== 3'-GMP ==

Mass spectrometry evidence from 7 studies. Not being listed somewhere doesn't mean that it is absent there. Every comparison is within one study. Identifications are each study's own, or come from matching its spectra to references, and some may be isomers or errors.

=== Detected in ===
* lung (Mus musculus): 2 studies
* cecal contents (Mus musculus): 2 studies
* liver (Homo sapiens): 1 study
* fallopian tube epithelial cells (Homo sapiens): 1 study
* ovarian cancer cells (Homo sapiens): 1 study
* colon mucosa (Mus musculus): 1 study
* stomach contents (Mus musculus): 1 study
* proximal small intestine contents (Mus musculus): 1 study
* mid small intestine contents (Mus musculus): 1 study
* colon contents (Mus musculus): 1 study
* rumen fluid (Ovis aries): 1 study

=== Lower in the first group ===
* amoxicillin vs vehicle — luminal contents of the cecum of C57BL/6 mice — 5.8-fold (n=6)
* ozone vs air, both on control water — lung tissue of adult male C57BL/6J mice — 6.5-fold (n=8)
* ozone vs air, both on antibiotic water — lung tissue of adult male C57BL/6J mice — 4.8-fold (n=7)